## Proteins in human cerebrospinal fluid from adults without neurological disease (rows 1–239 of 718)

Cerebrospinal fluid was collected from adult subjects with no recent head injury, stroke, haemorrhage, infection, inflammation or degenerative neurological disease, as a human reference for mouse CSF. Small volumes were digested with trypsin without depletion of abundant proteins and analysed by label-free mass spectrometry. CSF is the only body fluid in direct contact with the brain. Its proteins come partly from blood across the barriers and partly from brain cells and the choroid plexus.

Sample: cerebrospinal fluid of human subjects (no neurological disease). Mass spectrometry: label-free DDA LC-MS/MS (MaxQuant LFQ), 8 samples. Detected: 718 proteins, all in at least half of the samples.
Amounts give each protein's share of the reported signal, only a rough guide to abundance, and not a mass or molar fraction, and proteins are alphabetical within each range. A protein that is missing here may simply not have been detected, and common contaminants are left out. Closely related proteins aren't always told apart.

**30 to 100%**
• ALB – Albumin

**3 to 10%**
• APOA1 – Apolipoprotein A-I
• APOE – Apolipoprotein E
• SERPINA1 – Alpha-1-antitrypsin
• TF – Serotransferrin

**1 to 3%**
• AGT – Angiotensinogen
• APOA4 – Apolipoprotein A-IV
• C3 – Complement C3
• CLU – Clusterin
• CP – Ceruloplasmin
• CST3 – Cystatin-C
• GC – Vitamin D-binding protein
• GSN – Gelsolin
• HPX – Hemopexin
• PTGDS – Prostaglandin-H2 D-isomerase
• SERPINA3 – Alpha-1-antichymotrypsin
• TTR – Transthyretin

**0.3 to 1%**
• A2M – Alpha-2-macroglobulin
• AHSG – Alpha-2-HS-glycoprotein
• APLP1 – Amyloid beta precursor like protein 1
• APOA2 – Apolipoprotein A-II
• APP – Amyloid-beta precursor protein
• B2M – Beta-2-microglobulin
• B4GAT1 – Beta-1,4-glucuronyltransferase 1
• CFB – Complement factor B
• CHGA – Chromogranin-A
• CHGB – Secretogranin-1
• CLSTN1 – Calsyntenin-1
• CNDP1 – Beta-Ala-His dipeptidase
• DKK3 – Dickkopf-related protein 3
• EFEMP1 – EGF-containing fibulin-like extracellular matrix protein 1
• ENPP2 – Autotaxin
• FBLN1 – Fibulin-1
• FN1 – Fibronectin
• IGHG1 – Immunoglobulin heavy constant gamma 1
• KLK6 – Kallikrein-6
• KNG1 – Kininogen-1
• PLG – Plasminogen
• SERPINC1 – Antithrombin-III
• SERPINF1 – Pigment epithelium-derived factor
• SERPING1 – Plasma protease C1 inhibitor
• SPARCL1 – SPARC-like protein 1
• SPP1 – Osteopontin

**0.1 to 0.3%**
• A1BG – Alpha-1B-glycoprotein
• AFM – Afamin
• AMBP – Protein AMBP
• APLP2 – Amyloid beta precursor like protein 2
• APOD – Apolipoprotein D
• APOH – Beta-2-glycoprotein 1
• C1R – Complement C1r subcomponent
• C1S – Complement C1s subcomponent
• C4B – Complement C4-B
• C7 – Complement component C7
• C9 – Complement component C9
• CD14 – Monocyte differentiation antigen CD14
• CD59 – CD59 glycoprotein
• CFH – Complement factor H
• CFI – Complement factor I
• CHL1 – Neural cell adhesion molecule L1-like protein
• CLEC3B – Tetranectin
• CNTN1 – Contactin-1
• COL6A1 – Collagen alpha-1(VI) chain
• CPE – Carboxypeptidase E
• CTSD – Cathepsin D
• DAG1 – Dystroglycan 1
• F2 – Prothrombin
• FAM3C – Protein FAM3C
• FCGBP – IgGFc-binding protein
• FGA – Fibrinogen alpha chain
• FGG – Fibrinogen gamma chain
• GM2A – Ganglioside GM2 activator
• HP – Haptoglobin
• HRG – Histidine-rich glycoprotein
• IGFBP2 – Insulin-like growth factor-binding protein 2
• IGFBP6 – Insulin-like growth factor-binding protein 6
• IGFBP7 – Insulin-like growth factor-binding protein 7
• IGHA1 – Immunoglobulin heavy constant alpha 1
• IGHG2 – Immunoglobulin heavy constant gamma 2
• IGHG3 – Immunoglobulin heavy constant gamma 3
• IGKC – Immunoglobulin kappa constant
• ITIH2 – Inter-alpha-trypsin inhibitor heavy chain H2
• ITIH4 – Inter-alpha-trypsin inhibitor heavy chain H4
• NCAM1 – Neural cell adhesion molecule 1
• NELL2 – Protein kinase C-binding protein NELL2
• NRCAM – Neuronal cell adhesion molecule
• OGN – Mimecan
• PCSK1N – ProSAAS
• PLTP – Phospholipid transfer protein
• PROS1 – Vitamin K-dependent protein S
• PSAP – Prosaposin
• SCG2 – Secretogranin-2
• SCG3 – Secretogranin-3
• SERPIND1 – Heparin cofactor 2
• SERPINF2 – Alpha-2-antiplasmin
• VGF – Neurosecretory protein VGF
• VTN – Vitronectin

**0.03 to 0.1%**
• ACTB/ACTG1 – Actin, cytoplasmic 1
• APOC1 – Apolipoprotein C-I
• APOC3 – Apolipoprotein C-III
• ATP6AP1 – V-type proton ATPase subunit S1
• BCAN – Brevican core protein
• BTD – Biotinidase
• C16orf89 – UPF0764 protein C16orf89
• C1QB – Complement C1q subcomponent subunit B
• C1QC – Complement C1q subcomponent subunit C
• C2 – Complement C2
• C4A – Complement C4-A
• C5 – Complement C5
• C8A – Complement component C8 alpha chain
• C8B – Complement component C8 beta chain
• CACNA2D1 – Voltage-dependent calcium channel subunit alpha-2/delta-1
• CADM3 – Cell adhesion molecule 3
• CD44 – CD44 antigen
• CDH13 – Cadherin-13
• CDH2 – Cadherin-2
• CFD – Complement factor D
• CNTN2 – Contactin-2
• COL1A1 – Collagen alpha-1(I) chain
• CRTAC1 – Cartilage acidic protein 1
• CTSB – Cathepsin B
• ECM1 – Extracellular matrix protein 1
• EPHA4 – Ephrin type-A receptor 4
• F12 – Coagulation factor XII
• F5 – Coagulation factor V
• FAT2 – Protocadherin Fat 2
• FGB – Fibrinogen beta chain
• GPX3 – Glutathione peroxidase 3
• HBA1 – Hemoglobin subunit alpha
• HSPG2 – Basement membrane-specific heparan sulfate proteoglycan core protein
• IGF2 – Insulin-like growth factor 2
• IGFBP4 – Insulin-like growth factor-binding protein 4
• IGSF8 – Immunoglobulin superfamily member 8
• ITIH1 – Inter-alpha-trypsin inhibitor heavy chain H1
• LGALS3BP – Galectin-3-binding protein
• LRG1 – Leucine-rich alpha-2-glycoprotein
• LUM – Lumican
• LY6H – Lymphocyte antigen 6H
• MEGF8 – Multiple epidermal growth factor-like domains protein 8
• MMP2 – 72 kDa type IV collagenase
• NBL1 – Neuroblastoma suppressor of tumorigenicity 1
• NCAN – Neurocan core protein
• NEGR1 – Neuronal growth regulator 1
• NPC2 – NPC intracellular cholesterol transporter 2
• NPTX1 – Neuronal pentraxin-1
• NPTXR – Neuronal pentraxin receptor
• NRXN1 – Neurexin-1
• NRXN2 – Neurexin-2
• NRXN3 – Neurexin-3
• NTM – Neurotrimin
• OMG – Oligodendrocyte-myelin glycoprotein
• ORM1 – Alpha-1-acid glycoprotein 1
• PAM – Peptidyl-glycine alpha-amidating monooxygenase
• PCOLCE – Procollagen C-endopeptidase enhancer 1
• PEBP1 – Phosphatidylethanolamine-binding protein 1
• PEBP4 – Phosphatidylethanolamine-binding protein 4
• PGLYRP2 – N-acetylmuramoyl-L-alanine amidase
• PIK3IP1 – Phosphoinositide-3-kinase-interacting protein 1
• PKM – Pyruvate kinase PKM
• PLXDC2 – Plexin domain-containing protein 2
• PON1 – Serum paraoxonase/arylesterase 1
• PTPRZ1 – Receptor-type tyrosine-protein phosphatase zeta
• RBP4 – Retinol-binding protein 4
• RELN – Reelin
• RNASE1 – Ribonuclease pancreatic
• RNASET2 – Ribonuclease T2
• SCG5 – Neuroendocrine protein 7B2
• SEMA7A – Semaphorin-7A
• SERPINA4 – Kallistatin
• SERPINA6 – Corticosteroid-binding globulin
• SERPINI1 – Neuroserpin
• SOD1 – Superoxide dismutase [Cu-Zn]
• SOD3 – Extracellular superoxide dismutase [Cu-Zn]
• SPARC – SPARC
• THY1 – Thy-1 membrane glycoprotein
• TIMP1 – Metalloproteinase inhibitor 1
• TIMP2 – Metalloproteinase inhibitor 2

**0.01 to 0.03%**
• ALDOA – Fructose-bisphosphate aldolase A
• ALDOC – Fructose-bisphosphate aldolase C
• APOB – Apolipoprotein B-100
• AZGP1 – Zinc-alpha-2-glycoprotein
• C1QA – Complement C1q subcomponent subunit A
• C6 – Complement component C6
• C8G – Complement component C8 gamma chain
• CADM1 – Cell adhesion molecule 1
• CALR – Calreticulin
• CCN3 – CCN family member 3
• CD163 – Scavenger receptor cysteine-rich type 1 protein M130
• CNTNAP4 – Contactin-associated protein-like 4
• COL18A1 – Collagen alpha-1(XVIII) chain
• COL6A3 – Collagen alpha-3(VI) chain
• CSF1 – Macrophage colony-stimulating factor 1
• CUTA – Protein CutA
• DBI – Acyl-CoA-binding protein
• ECM2 – Extracellular matrix protein 2
• FBLN2 – Fibulin-2
• FBLN5 – Fibulin-5
• FSTL1 – Follistatin-related protein 1
• FUCA2 – Plasma alpha-L-fucosidase
• GOT1 – Aspartate aminotransferase, cytoplasmic
• GRIA4 – Glutamate receptor 4
• IGFALS – Insulin-like growth factor-binding protein complex acid labile subunit
• IGFBP5 – Insulin-like growth factor-binding protein 5
• IGHM – Immunoglobulin heavy constant mu
• IGLC3/IGLC2/IGLC6 – Immunoglobulin lambda constant 3
• IL6ST – Interleukin-6 receptor subunit beta
• ISLR – Immunoglobulin superfamily containing leucine-rich repeat protein
• ITIH5 – Inter-alpha-trypsin inhibitor heavy chain H5
• ITM2B – Integral membrane protein 2B
• KLKB1 – Plasma kallikrein
• LCAT – Phosphatidylcholine-sterol acyltransferase
• LDHB – L-lactate dehydrogenase B chain
• LRP1 – Prolow-density lipoprotein receptor-related protein 1
• LRRC4B – Leucine-rich repeat-containing protein 4B
• LSAMP – Limbic system-associated membrane protein
• LTBP4 – Latent-transforming growth factor beta-binding protein 4
• MAN2A2 – Alpha-mannosidase 2x
• MEGF10 – Multiple epidermal growth factor-like domains protein 10
• NCAM2 – Neural cell adhesion molecule 2
• NFASC – Neurofascin
• NUCB1 – Nucleobindin-1
• OMD – Osteomodulin
• ORM2 – Alpha-1-acid glycoprotein 2
• PI16 – Peptidase inhibitor 16
• POMGNT1 – Protein O-linked-mannose beta-1,2-N-acetylglucosaminyltransferase 1
• PRNP – Major prion protein
• PTPRN2 – Receptor-type tyrosine-protein phosphatase N2
• RARRES2 – Retinoic acid receptor responder protein 2
• SAA4 – Serum amyloid A-4 protein
• SCRG1 – Scrapie-responsive protein 1
• SELENOP – Selenoprotein P
• SEZ6L – Seizure 6-like protein
• SEZ6L2 – Seizure 6-like protein 2
• SPOCK1 – Testican-1
• TGFBI – Transforming growth factor-beta-induced protein ig-h3
• TMEM132A – Transmembrane protein 132A
• TMSB4X – Thymosin beta-4
• TPP1 – Tripeptidyl-peptidase 1
• VCAN – Versican core protein
• WFIKKN2 – WAP, Kazal, immunoglobulin, Kunitz and NTR domain-containing protein 2

Albumin leads by a wide margin, followed by other plasma-derived proteins such as alpha-1-antitrypsin, transferrin, apolipoprotein A-I and hemopexin, as expected for undepleted CSF. Proteins made mainly within the brain and its coverings also rank high, including prostaglandin-H2 D-isomerase, cystatin-C, apolipoprotein E and transthyretin, the last secreted by the choroid plexus. Shed neuronal proteins such as APP, APLP1, calsyntenin-1 and contactin-1, and the secretory granins CHGA, CHGB and SCG3, are also detected. Values are each protein's share of the total measured intensity, not concentrations.